== Arabidopsis thaliana HEL Hevein-like preproprotein [P43082] ==

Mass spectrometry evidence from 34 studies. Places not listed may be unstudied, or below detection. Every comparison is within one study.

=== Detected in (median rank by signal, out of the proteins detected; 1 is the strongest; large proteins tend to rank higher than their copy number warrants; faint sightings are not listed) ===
root | rank 500 of 4800 (7 studies, 39 to 4400)
whole plant | rank 1000 of 4600 (5 studies, 400 to 2000)
leaf epidermis (Arabidopsis thaliana with Fusarium graminearum) | rank 940 of 3600 (1 study)
seed | rank 1400 of 7800 (1 study)
leaf epidermis | rank 1300 of 3700 (1 study)
seedling | rank 1400 of 4100 (12 studies, middle half 640 to 2000)
seedling (Arabidopsis thaliana with Actinacidiphila cocklensis) | rank 1100 of 2400 (1 study)
seedling (Arabidopsis thaliana with Actinacidiphila bryophytorum) | rank 1100 of 2400 (1 study)
rosette | rank 1500 of 3100 (2 studies, 640 to 2400)
shoot | rank 2100 of 6000 (3 studies, 54 to 4100)

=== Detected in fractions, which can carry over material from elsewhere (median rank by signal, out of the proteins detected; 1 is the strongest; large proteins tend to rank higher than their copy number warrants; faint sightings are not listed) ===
leaf apoplast, apoplastic fluid (Arabidopsis thaliana with Albugo candida) | rank 190 of 2000 (1 study)
seedling-fungus co-culture, culture medium (Arabidopsis thaliana with Trichoderma harzianum) | rank 130 of 560 (1 study)
hypocotyl, cytosol | rank 350 of 1700 (1 study)
leaf apoplast, apoplastic fluid (Arabidopsis thaliana with Albugo laibachii) | rank 540 of 2000 (1 study)

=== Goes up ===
leaves of 28-day-old Arabidopsis thaliana plants; pNHP1 line vs wild type: 6.1-fold (n=3)
leaves of 28-day-old Arabidopsis thaliana plants; pNHP2 line vs wild type: 7.4-fold (n=3)
apoplastic fluid from leaves of Arabidopsis thaliana; Albugo candida Nc2 infection (10 days) vs uninfected: 16-fold (n=3)
roots of 11-day-old Arabidopsis thaliana seedlings; 10 mM KNO3 vs 1 mM KNO3, in Col-0 wild type: 2.2-fold (n=4)
seedlings of Arabidopsis thaliana Col-0; 150 mM NaCl for 2 days vs untreated, in Col-0: 4.2-fold (n=3)
12-day-old Arabidopsis thaliana seedlings; snap33-1 mutant vs wild type: 4.7-fold (n=3)
6-day-old Arabidopsis thaliana Col-0 seedlings; lincomycin vs untreated, in Col-0: 3.9-fold (n=3)
whole Arabidopsis thaliana plants; var1-1 mutant vs wild type, under cold stress at 12 °C: 6.8-fold (n=3)
shoots of 14-day-old Arabidopsis thaliana seedlings grown on MS Gelzan plates; proUBQ10::sfGFP-MfnG (OMY-producing) vs wild type: 7-fold (n=3)
Arabidopsis thaliana Col-0 plants; carbon starvation vs control with carbon: 2-fold (n=4)
Arabidopsis thaliana Col-0 plants; nitrogen starvation vs control with nitrogen: 1.5-fold (n=4)
Arabidopsis thaliana plants; carbon starvation vs control with carbon, in atg5 knockout: 2.1-fold (n=4)
Arabidopsis thaliana plants; carbon starvation vs control with carbon, in atg8 nine-gene mutant: 1.7-fold (n=4)

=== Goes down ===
apoplastic cell wall-associated proteins extracted with CaCl2 from rosettes of Arabidopsis thaliana accession Col-0; cold acclimation vs non-acclimated: 2.7-fold (n=4)